**Mus musculus Rsph6a, Radial spoke head protein 6 homolog A**

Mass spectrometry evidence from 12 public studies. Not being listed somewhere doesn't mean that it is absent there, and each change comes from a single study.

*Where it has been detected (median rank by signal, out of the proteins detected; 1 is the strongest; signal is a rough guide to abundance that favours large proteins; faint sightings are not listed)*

  sperm — no. 440 of 4600 (2 studies, 410 to 460)
  round spermatids — no. 920 of 6100 (2 studies, 900 to 950)
  testis — no. 1100 of 4400 (6 studies, 820 to 2000)

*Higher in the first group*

  sorted male germ cells from mouse testis; early diplotene vs late pachytene spermatocytes: 2.6× (n=3)

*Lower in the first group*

  sperm from the cauda epididymis of 8-week-old male mice; Tmem232 knockout vs wild type: 3.1× (n=3)
  testes of adult mice; Mov10l1 conditional knockout vs littermate control: 2× (n=5)
  testis of six-week-old male C57 mice; NHWD870 (4 mg/kg, 3 weeks) vs untreated: 1.5× (n=3)